**ube2n.L – UBC core domain-containing protein in Xenopus laevis [A0A1L8GYC6]**

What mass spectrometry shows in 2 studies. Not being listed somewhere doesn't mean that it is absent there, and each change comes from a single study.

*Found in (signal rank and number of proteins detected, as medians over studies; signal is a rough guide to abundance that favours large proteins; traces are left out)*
oocytes [#400 of 5100 (1 study)]
D11 blastomere [#230 of 430 (1 study)]

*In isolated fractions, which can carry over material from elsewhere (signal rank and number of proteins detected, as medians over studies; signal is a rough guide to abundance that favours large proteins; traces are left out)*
D11 blastomere, aspirated subcellular portion [#250 of 1200 (1 study)]